Chlorocebus sabaeus GDI1, Rab GDP dissociation inhibitor

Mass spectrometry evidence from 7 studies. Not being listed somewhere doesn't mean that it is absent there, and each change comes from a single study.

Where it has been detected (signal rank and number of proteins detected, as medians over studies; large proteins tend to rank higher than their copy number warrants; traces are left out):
Vero E6 cells [#300 of 5100 (2 studies, 190 to 400)]
Vero E6 cells (Chlorocebus sabaeus with Severe acute respiratory syndrome coronavirus 2) [#390 of 2900 (6 studies, 310 to 640)]
COS-7 cells [#1500 of 7900 (1 study)]